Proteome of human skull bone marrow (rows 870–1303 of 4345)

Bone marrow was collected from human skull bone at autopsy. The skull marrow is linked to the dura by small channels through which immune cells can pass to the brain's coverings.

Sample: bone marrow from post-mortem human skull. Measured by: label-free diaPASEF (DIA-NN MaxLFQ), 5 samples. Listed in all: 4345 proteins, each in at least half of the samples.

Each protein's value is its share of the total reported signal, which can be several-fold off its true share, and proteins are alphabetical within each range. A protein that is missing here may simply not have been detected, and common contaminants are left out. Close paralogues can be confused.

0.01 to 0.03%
Symbol,Protein
ACTA1,"Actin, alpha skeletal muscle"
ACTR1A,Alpha-centractin
ACTR1B/ACTR1A,Beta-centractin
ACTR3,Actin-related protein 3
ADA2,Adenosine deaminase 2
ADAM15,Disintegrin and metalloproteinase domain-containing protein 15
ADD2,Beta-adducin
ADSS2,Adenylosuccinate synthetase isozyme 2
AGK,"Acylglycerol kinase, mitochondrial"
AGRN,Agrin
AGT,Angiotensinogen
AIP,AH receptor-interacting protein
ALDH1A1,Aldehyde dehydrogenase 1A1
ALDH3A2,Aldehyde dehydrogenase family 3 member A2
ALDH4A1,"Delta-1-pyrroline-5-carboxylate dehydrogenase, mitochondrial"
ALDH7A1,Alpha-aminoadipic semialdehyde dehydrogenase
ALDH9A1,4-trimethylaminobutyraldehyde dehydrogenase
ALDOC,Fructose-bisphosphate aldolase C
ALMS1,Centrosome-associated protein ALMS1
ALPL,"Alkaline phosphatase, tissue-nonspecific isozyme"
AMPD3,AMP deaminase 3
ANKFY1,Rabankyrin-5
AP1M1,AP-1 complex subunit mu-1
AP2B1,AP-2 complex subunit beta
APCS,Serum amyloid P-component
API5,Apoptosis inhibitor 5
APOH,Beta-2-glycoprotein 1
ARG1,Arginase-1
ARHGAP1,Rho GTPase-activating protein 1
ARHGEF1,Rho guanine nucleotide exchange factor 1
ARHGEF2,Rho guanine nucleotide exchange factor 2
ARL6IP5,PRA1 family protein 3
ARPC1B,Actin-related protein 2/3 complex subunit 1B
ASAH1,Acid ceramidase
ASB6,Ankyrin repeat and SOCS box protein 6
ASPH,Aspartyl/asparaginyl beta-hydroxylase
ATP2B1/ATP2B4/ATP2B2/…,Plasma membrane calcium-transporting ATPase 1
ATP2B4,Plasma membrane calcium-transporting ATPase 4
ATP5F1E/ATP5F1EP2,"ATP synthase F(1) complex subunit epsilon, mitochondrial"
ATP5PD,"ATP synthase peripheral stalk subunit d, mitochondrial"
ATP6AP1,V-type proton ATPase subunit S1
ATP6V1D,V-type proton ATPase subunit D
ATP6V1E1,V-type proton ATPase subunit E 1
B2M,Beta-2-microglobulin
BAG6,Large proline-rich protein BAG6
BLMH,Bleomycin hydrolase
BRD10,Uncharacterized bromodomain-containing protein 10
C2,Complement C2
C5,Complement C5
C8B,Complement component C8 beta chain
CAB39,Calcium-binding protein 39
CAD,Multifunctional protein CAD
CAND1,Cullin-associated NEDD8-dissociated protein 1
CAPNS1,Calpain small subunit 1
CAPZA1,F-actin-capping protein subunit alpha-1
CAPZA2,F-actin-capping protein subunit alpha-2
CAPZB,F-actin-capping protein subunit beta
CARHSP1,Calcium-regulated heat-stable protein 1
CASP3,Caspase-3
CAVIN2,Caveolae-associated protein 2
CBR3,Carbonyl reductase [NADPH] 3
CD163,Scavenger receptor cysteine-rich type 1 protein M130
CD5,T-cell surface glycoprotein CD5
CD5L,CD5 antigen-like
CDC5L,Cell division cycle 5-like protein
CHI3L1,Chitinase-3-like protein 1
CHIT1,Chitotriosidase-1
CHMP1B,Charged multivesicular body protein 1b
CILP,Cartilage intermediate layer protein 1
CLINT1,Clathrin interactor 1
CMPK1,UMP-CMP kinase
COCH,Cochlin
COL18A1,Collagen alpha-1(XVIII) chain
COL21A1,Collagen alpha-1(XXI) chain
COL5A2,Collagen alpha-2(V) chain
COLGALT1,Procollagen galactosyltransferase 1
COMMD3,COMM domain-containing protein 3
COPG1,Coatomer subunit gamma-1
COPS2,COP9 signalosome complex subunit 2
CORO1C,Coronin-1C
CPOX,"Oxygen-dependent coproporphyrinogen-III oxidase, mitochondrial"
CREG1,Protein CREG1
CRYZ,Quinone oxidoreductase
CSE1L,Exportin-2
CSPG4,Chondroitin sulfate proteoglycan 4
CTCF,Transcriptional repressor CTCF
CTNNB1,Catenin beta-1
CUX1,Homeobox protein cut-like 1
CYB5A,Cytochrome b5
CYBB,NADPH oxidase 2
CYGB,Cytoglobin
DAG1,Dystroglycan 1
DCTN2,Dynactin subunit 2
DDAH1,"N(G),N(G)-dimethylarginine dimethylaminohydrolase 1"
DDAH2,Putative hydrolase DDAH2
DDB1,DNA damage-binding protein 1
DDI2,Protein DDI1 homolog 2
DDX23,Probable ATP-dependent RNA helicase DDX23
DEK,Protein DEK
DHX15,ATP-dependent RNA helicase DHX15
DIABLO,Diablo IAP-binding mitochondrial protein
DIDO1,Death-inducer obliterator 1
DLD,"Dihydrolipoyl dehydrogenase, mitochondrial"
DLST,"Dihydrolipoyllysine-residue succinyltransferase component of 2-oxoglutarate dehydrogenase complex, mitochondrial"
DNAJB11,DnaJ homolog subfamily B member 11
DNM1L,Dynamin-1-like protein
DNPEP,Aspartyl aminopeptidase
DNPH1,5-hydroxymethyl-dUMP N-hydrolase
DOCK2,Dedicator of cytokinesis protein 2
DPP3,Dipeptidyl peptidase 3
DPYSL3,Dihydropyrimidinase-related protein 3
DTYMK,Thymidylate kinase
DUSP23,Dual specificity protein phosphatase 23
DUT,"Deoxyuridine 5'-triphosphate nucleotidohydrolase, mitochondrial"
DYNC1I2,Cytoplasmic dynein 1 intermediate chain 2
ECHS1,"Enoyl-CoA hydratase, mitochondrial"
ECM2,Extracellular matrix protein 2
EEF1D,Elongation factor 1-delta
EEFSEC,Selenocysteine-specific elongation factor
EIF2S1,Eukaryotic translation initiation factor 2 subunit 1
EIF3B,Eukaryotic translation initiation factor 3 subunit B
EIF3F,Eukaryotic translation initiation factor 3 subunit F
EIF3H,Eukaryotic translation initiation factor 3 subunit H
EIF3L,Eukaryotic translation initiation factor 3 subunit L
EIF4A2,Eukaryotic initiation factor 4A-II
ELAC2,Zinc phosphodiesterase ELAC protein 2
ELAVL1,ELAV-like protein 1
EMD,Emerin
ENTPD1,Ectonucleoside triphosphate diphosphohydrolase 1
ENY2,Transcription and mRNA export factor ENY2
EPPK1/PLEC,Epiplakin
ERAP1,Endoplasmic reticulum aminopeptidase 1
ERMAP,Erythroid membrane-associated protein
ERO1A,ERO1-like protein alpha
ETF1,Eukaryotic peptide chain release factor subunit 1
ETFA,"Electron transfer flavoprotein subunit alpha, mitochondrial"
ETFB,Electron transfer flavoprotein subunit beta
EXOC5,Exocyst complex component 5
F10,Coagulation factor X
FABP3,"Fatty acid-binding protein, heart"
FAH,Fumarylacetoacetase
FDPS,Farnesyl pyrophosphate synthase
FEN1,Flap endonuclease 1
FERMT2,Fermitin family homolog 2
FHL1,Four and a half LIM domains protein 1
FKBP3,Peptidyl-prolyl cis-trans isomerase FKBP3
FKBP4,Peptidyl-prolyl cis-trans isomerase FKBP4
FOLR2,Folate receptor beta
GAPVD1,GTPase-activating protein and VPS9 domain-containing protein 1
GATD1,Glutamine amidotransferase-like class 1 domain-containing protein 1
GBE1,"1,4-alpha-glucan-branching enzyme"
GCLC,Glutamate--cysteine ligase catalytic subunit
GCLM,Glutamate--cysteine ligase regulatory subunit
GET3,ATPase GET3
GGH,Gamma-glutamyl hydrolase
GMDS,"GDP-mannose 4,6 dehydratase"
GMFG,Glia maturation factor gamma
GMPS,GMP synthase [glutamine-hydrolyzing]
GNAS,Guanine nucleotide-binding protein G(s) subunit alpha isoforms XLas
GNB1,Guanine nucleotide-binding protein G(I)/G(S)/G(T) subunit beta-1
GNB4,Guanine nucleotide-binding protein subunit beta-4
GNG12,Guanine nucleotide-binding protein G(I)/G(S)/G(O) subunit gamma-12
GNL2,Nucleolar GTP-binding protein 2
GPD1L,Glycerol-3-phosphate dehydrogenase 1-like protein
GPR89A/GPR89B,Golgi pH regulator A
GRB2,Growth factor receptor-bound protein 2
GSTK1,Glutathione S-transferase kappa 1
GSTP1,Glutathione S-transferase P
GSTT1,Glutathione S-transferase theta-1
GUSB,Beta-glucuronidase
GYS1,"Glycogen [starch] synthase, muscle"
H6PD,GDH/6PGL endoplasmic bifunctional protein
HARS1,"Histidine--tRNA ligase, cytoplasmic"
HARS2,"Histidine--tRNA ligase, mitochondrial"
HBZ,Hemoglobin subunit zeta
HCFC1,Host cell factor 1
HCLS1,Hematopoietic lineage cell-specific protein
HEXA,Beta-hexosaminidase subunit alpha
HEXB,Beta-hexosaminidase subunit beta
HIBCH,"3-hydroxyisobutyryl-CoA hydrolase, mitochondrial"
HLA-A,"HLA class I histocompatibility antigen, A alpha chain"
HLA-DRA,"HLA class II histocompatibility antigen, DR alpha chain"
HMGB3,High mobility group protein B3
HMGN4,High mobility group nucleosome-binding domain-containing protein 4
HNRNPA3,Heterogeneous nuclear ribonucleoprotein A3
HNRNPAB,Heterogeneous nuclear ribonucleoprotein A/B
HNRNPH3,Heterogeneous nuclear ribonucleoprotein H3
HNRNPR,Heterogeneous nuclear ribonucleoprotein R
HPR,Haptoglobin-related protein
HSD17B4,Peroxisomal multifunctional enzyme type 2
HSPA1L,Heat shock 70 kDa protein 1-like
HSPA9,"Stress-70 protein, mitochondrial"
HSPB6,Heat shock protein beta-6
HUWE1,E3 ubiquitin-protein ligase HUWE1
IARS2,"Isoleucine--tRNA ligase, mitochondrial"
IDE,Insulin-degrading enzyme
IFI16,Gamma-interferon-inducible protein 16
IGBP1,Immunoglobulin-binding protein 1
IGFBP1,Insulin-like growth factor-binding protein 1
IGHV3-7,Immunoglobulin heavy variable 3-7
IGKV2-28/IGKV2D-29/IGKV2-40/…,Immunoglobulin kappa variable 2-28
IGLC3,Immunoglobulin lambda constant 3
ILF3,Interleukin enhancer-binding factor 3
IPO7,Importin-7
ISG15,Ubiquitin-like protein ISG15
IVD,"Isovaleryl-CoA dehydrogenase, mitochondrial"
JCHAIN,Immunoglobulin J chain
KCTD12,BTB/POZ domain-containing protein KCTD12
KIF5C/KIF5B,Kinesin heavy chain isoform 5C
KMT2D,Histone-lysine N-methyltransferase 2D
LAMB2,Laminin subunit beta-2
LAMC1,Laminin subunit gamma-1
LRBA,Lipopolysaccharide-responsive and beige-like anchor protein
LSM7,U6 snRNA-associated Sm-like protein LSm7
LTN1,E3 ubiquitin-protein ligase listerin
LUC7L2,Putative RNA-binding protein Luc7-like 2
MAGT1,Dolichyl-diphosphooligosaccharide--protein glycosyltransferase subunit MAGT1
MAP1LC3B2/MAP1LC3B,Microtubule-associated protein 1 light chain 3 beta 2
MAP3K3,Mitogen-activated protein kinase kinase kinase 3
MAPK1,Mitogen-activated protein kinase 1
MCAM,Cell surface glycoprotein MUC18
MCM4,DNA replication licensing factor MCM4
MCM6,DNA replication licensing factor MCM6
MDH1,"Malate dehydrogenase, cytoplasmic"
MDH2,"Malate dehydrogenase, mitochondrial"
ME1,NADP-dependent malic enzyme
MEPE,Matrix extracellular phosphoglycoprotein
MLEC,Malectin
MMP8,Neutrophil collagenase
MMRN1,Multimerin-1
MOB1B/MOB1A,MOB kinase activator 1B
MPP1,55 kDa erythrocyte membrane protein
MRE11,Double-strand break repair protein MRE11
MT-CO2,Cytochrome c oxidase subunit 2
MTCH2,Mitochondrial carrier homolog 2
MVP,Major vault protein
MYH10,Myosin-10
MYH11,Myosin-11
MYH2,Myosin-2
MYL1,"Myosin light chain 1/3, skeletal muscle isoform"
MYL12B/MYL12A,Myosin regulatory light chain 12B
MYL2,"Myosin regulatory light chain 2, ventricular/cardiac muscle isoform"
MYL9,Myosin regulatory light polypeptide 9
MYO18A,Unconventional myosin-XVIIIa
MYO1D,Unconventional myosin-Id
NAMPT,Nicotinamide phosphoribosyltransferase
NAP1L4,Nucleosome assembly protein 1-like 4
NASP,Nuclear autoantigenic sperm protein
NAXE,NAD(P)H-hydrate epimerase
NCEH1,Neutral cholesterol ester hydrolase 1
NCF1,Neutrophil cytosol factor 1
NCLN,BOS complex subunit NCLN
NDUFA9,"NADH dehydrogenase [ubiquinone] 1 alpha subcomplex subunit 9, mitochondrial"
NDUFS1,"NADH-ubiquinone oxidoreductase 75 kDa subunit, mitochondrial"
NDUFS3,"NADH dehydrogenase [ubiquinone] iron-sulfur protein 3, mitochondrial"
NDUFV1,"NADH dehydrogenase [ubiquinone] flavoprotein 1, mitochondrial"
NDUFV2,"NADH dehydrogenase [ubiquinone] flavoprotein 2, mitochondrial"
NEB,Nebulin
NIBAN1,Protein Niban 1
NLRC5,Protein NLRC5
NNT,"NAD(P) transhydrogenase, mitochondrial"
NOMO3/NOMO2,BOS complex subunit NOMO3
NOP58,Nucleolar protein 58
NPEPPS,Puromycin-sensitive aminopeptidase
NQO1,NAD(P)H dehydrogenase [quinone] 1
NRM,Nurim
NT5C,"5'(3')-deoxyribonucleotidase, cytosolic type"
NT5E,5'-nucleotidase
NUDC,Nuclear migration protein nudC
NUMA1,Nuclear mitotic apparatus protein 1
NUP93,Nuclear pore complex protein Nup93
OAT,"Ornithine aminotransferase, mitochondrial"
OLA1,Obg-like ATPase 1
OMD,Osteomodulin
OSBP,Oxysterol-binding protein 1
PADI4,Protein-arginine deiminase type-4
PAICS,Bifunctional phosphoribosylaminoimidazole carboxylase/phosphoribosylaminoimidazole succinocarboxamide synthetase
PALS2,Protein PALS2
PARVA,Alpha-parvin
PC,"Pyruvate carboxylase, mitochondrial"
PCNA,Proliferating cell nuclear antigen
PCYT1A,Choline-phosphate cytidylyltransferase A
PDHA1,"Pyruvate dehydrogenase E1 component subunit alpha, somatic form, mitochondrial"
PDIA6,Protein disulfide-isomerase A6
PDXK,Pyridoxal kinase
PFAS,Phosphoribosylformylglycinamidine synthase
PFDN6,Prefoldin subunit 6
PFKL,"ATP-dependent 6-phosphofructokinase, liver type"
PGAM1,Phosphoglycerate mutase 1
PGM2,Phosphopentomutase
PGRMC1,Membrane-associated progesterone receptor component 1
PGRMC2,Membrane-associated progesterone receptor component 2
PHB1,Prohibitin 1
PHGDH,D-3-phosphoglycerate dehydrogenase
PIKFYVE,1-phosphatidylinositol 3-phosphate 5-kinase
PIP4K2A,Phosphatidylinositol 5-phosphate 4-kinase type-2 alpha
PLCD1,"1-phosphatidylinositol 4,5-bisphosphate phosphodiesterase delta-1"
PLD3,5'-3' exonuclease PLD3
PML,Protein PML
PPCS,Phosphopantothenate--cysteine ligase
PPME1,Protein phosphatase methylesterase 1
PRCP,Lysosomal Pro-X carboxypeptidase
PRG3,Proteoglycan 3
PRMT5,Protein arginine N-methyltransferase 5
PROZ,Vitamin K-dependent protein Z
PRPF8,Pre-mRNA-processing-splicing factor 8
PSMA2,Proteasome subunit alpha type-2
PSMA7,Proteasome subunit alpha type-7
PSMB4,Proteasome subunit beta type-4
PSMB5,Proteasome subunit beta type-5
PSMB9,Proteasome subunit beta type-9
PSMC2,26S proteasome regulatory subunit 7
PSMC6,26S proteasome regulatory subunit 10B
PSMD14,26S proteasome non-ATPase regulatory subunit 14
PSMD3,26S proteasome non-ATPase regulatory subunit 3
PSMD8,26S proteasome non-ATPase regulatory subunit 8
PTBP1,Polypyrimidine tract-binding protein 1
PTBP2,Polypyrimidine tract-binding protein 2
PTGES3,Prostaglandin E synthase 3
PTGIS,Prostacyclin synthase
PTK2,Focal adhesion kinase 1
PTPN6,Tyrosine-protein phosphatase non-receptor type 6
PURA,Transcriptional activator protein Pur-alpha
PYCARD,Apoptosis-associated speck-like protein containing a CARD
QARS1,Glutamine--tRNA ligase
RAB10,Ras-related protein Rab-10
RAB21,Ras-related protein Rab-21
RAB27A,Ras-related protein Rab-27A
RAB7A,Ras-related protein Rab-7a
RAP2B,Ras-related protein Rap-2b
RARS1,"Arginine--tRNA ligase, cytoplasmic"
RBBP4/RBBP7,Histone-binding protein RBBP4
RBM3,RNA-binding protein 3
RBM39,RNA-binding protein 39
RBP7,Retinoid-binding protein 7
RCC1,Regulator of chromosome condensation
RCC2,Protein RCC2
RCSD1,CapZ-interacting protein
RDX,Radixin
RELA,Transcription factor p65
RICTOR,Rapamycin-insensitive companion of mTOR
RMDN3,Regulator of microtubule dynamics protein 3
RPL12,Large ribosomal subunit protein uL11
RPL13A,Large ribosomal subunit protein uL13
RPL31,Large ribosomal subunit protein eL31
RPL36A/RPL36AL,Large ribosomal subunit protein eL42
RPS12,Small ribosomal subunit protein eS12
RPS21,Small ribosomal subunit protein eS21
RPS6,Small ribosomal subunit protein eS6
RSL1D1,Ribosomal L1 domain-containing protein 1
RTN4,Reticulon-4
RUVBL1,RuvB-like 1
RUVBL2,RuvB-like 2
S100A11,Protein S100-A11
SACM1L,Phosphatidylinositol-3-phosphatase SAC1
SAE1,SUMO-activating enzyme subunit 1
SAMM50,Sorting and assembly machinery component 50 homolog
SAP30,Histone deacetylase complex subunit SAP30
SARS1,"Serine--tRNA ligase, cytoplasmic"
SART3,"Spliceosome associated factor 3, U4/U6 recycling protein"
SCP2,Sterol carrier protein 2
SDF2L1,Stromal cell-derived factor 2-like protein 1
SDHA,"Succinate dehydrogenase [ubiquinone] flavoprotein subunit, mitochondrial"
SEC23A,Protein transport protein Sec23A
SERPINA4,Kallistatin
SERPINA6,Corticosteroid-binding globulin
SERPINF2,Alpha-2-antiplasmin
SF3A1,Splicing factor 3A subunit 1
SF3B3,Splicing factor 3B subunit 3
SH3BGRL,Adapter SH3BGRL
SH3GLB2,Endophilin-B2
SHROOM3,Protein Shroom3
SIGLEC1,Sialoadhesin
SLC25A1,"Tricarboxylate transport protein, mitochondrial"
SLC25A24,Mitochondrial adenyl nucleotide antiporter SLC25A24
SLC8A1,Sodium/calcium exchanger 1
SMC3,Structural maintenance of chromosomes protein 3
SMU1,WD40 repeat-containing protein SMU1
SNRNP200,U5 small nuclear ribonucleoprotein 200 kDa helicase
SNRPA1,U2 small nuclear ribonucleoprotein A'
SNX2,Sorting nexin-2
SNX6,Sorting nexin-6
SQOR,"Sulfide:quinone oxidoreductase, mitochondrial"
SRP9,Signal recognition particle 9 kDa protein
SRRM1,Serine/arginine repetitive matrix protein 1
SRRT,Serrate RNA effector molecule homolog
SRSF2,Serine/arginine-rich splicing factor 2
SSBP1,"Single-stranded DNA-binding protein, mitochondrial"
SSR4,Translocon-associated protein subunit delta
STAT5A/STAT5B,Signal transducer and activator of transcription 5A
STAT6,Signal transducer and activator of transcription 6
STMN1,Stathmin
STUB1,E3 ubiquitin-protein ligase CHIP
STXBP1,Syntaxin-binding protein 1
SUCLA2,"Succinate--CoA ligase [ADP-forming] subunit beta, mitochondrial"
SUCLG1,"Succinate--CoA ligase [ADP/GDP-forming] subunit alpha, mitochondrial"
SUN2,SUN domain-containing protein 2
TARS1,"Threonine--tRNA ligase 1, cytoplasmic"
TMCC3,Transmembrane and coiled-coil domain protein 3
TMED7,Transmembrane emp24 domain-containing protein 7
TMEM109,Voltage-gated monoatomic cation channel TMEM109
TMEM205,Transmembrane protein 205
TMEM43,Transmembrane protein 43
TMX1,Thioredoxin-related transmembrane protein 1
TMX4,Thioredoxin-related transmembrane protein 4
TNNT1,"Troponin T, slow skeletal muscle"
TOR1AIP1,Torsin-1A-interacting protein 1
TPM1,Tropomyosin alpha-1 chain
TRIM28,Transcription intermediary factor 1-beta
TTLL12,Tubulin--tyrosine ligase-like protein 12
TUBA4A,Tubulin alpha-4A chain
TYMP,Thymidine phosphorylase
U2AF1,Splicing factor U2AF 35 kDa subunit
U2AF2,Splicing factor U2AF 65 kDa subunit
U2SURP,U2 snRNP-associated SURP motif-containing protein
UBE2M,NEDD8-conjugating enzyme Ubc12
UBE2N,Ubiquitin-conjugating enzyme E2 N
UQCRFS1,"Cytochrome b-c1 complex subunit Rieske, mitochondrial"
USP7,Ubiquitin carboxyl-terminal hydrolase 7
VARS1,Valine--tRNA ligase
VASP,Vasodilator-stimulated phosphoprotein
VCAN,Versican core protein
VDAC1,Non-selective voltage-gated ion channel VDAC1
VDAC2,Non-selective voltage-gated ion channel VDAC2
VKORC1L1,Vitamin K epoxide reductase complex subunit 1-like protein 1
VPS13C,Intermembrane lipid transfer protein VPS13C
VPS26A,Vacuolar protein sorting-associated protein 26A
VPS29,Vacuolar protein sorting-associated protein 29
WBP2,WW domain-binding protein 2
WDR5,WD repeat-containing protein 5
WDR76,WD repeat-containing protein 76
XIRP1,Xin actin-binding repeat-containing protein 1
XPO7,Exportin-7
YKT6,Synaptobrevin homolog YKT6